== C2 (Complement C2), Macaca mulatta [F6YK65] ==

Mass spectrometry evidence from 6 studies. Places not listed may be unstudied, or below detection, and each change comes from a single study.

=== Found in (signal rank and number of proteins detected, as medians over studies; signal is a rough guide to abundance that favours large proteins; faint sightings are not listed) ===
- aqueous humor — no. 16 of 170 (1 study)
- seminal plasma — no. 88 of 1600 (1 study)
- cerebrospinal fluid — no. 68 of 750 (1 study)
- aortic arch — no. 940 of 4800 (1 study)
- fallopian tube — no. 1100 of 6400 (1 study)
- femoral vein — no. 990 of 3300 (1 study)
- carotid artery — no. 1200 of 4500 (1 study)
- ovary — no. 1300 of 4400 (1 study)
- stomach — no. 1700 of 6600 (1 study)
- skin of back — no. 2000 of 5300 (1 study)
- uterus — no. 1900 of 4800 (1 study)
- heart — no. 1600 of 3300 (1 study)
- cecum — no. 2300 of 6500 (1 study)
- ileocecum — no. 2100 of 5300 (1 study)
- thyroid gland — no. 2200 of 5000 (1 study)
- femoral artery — no. 1900 of 3500 (1 study)
- spleen — no. 2600 of 6400 (1 study)
- thymus — no. 2700 of 6800 (1 study)
- adrenal gland — no. 2700 of 7100 (1 study)
- lung — no. 2600 of 6200 (1 study)
- duodenum — no. 2600 of 5900 (1 study)
- kidney — no. 2600 of 5900 (1 study)
- liver — no. 2600 of 4900 (1 study)
- facial skin — no. 2200 of 3400 (1 study)
- pituitary gland — no. 4900 of 7200 (1 study)

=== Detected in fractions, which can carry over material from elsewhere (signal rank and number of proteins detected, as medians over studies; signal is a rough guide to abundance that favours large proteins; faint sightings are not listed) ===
- amniotic fluid, depleted of abundant proteins — no. 27 of 1300 (1 study)
- blood plasma, depleted of abundant proteins — no. 15 of 300 (1 study)

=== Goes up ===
- elderly (23-27 years) vs juvenile (3 years), in aortic arch of female rhesus macaques: 3.4-fold (n=4)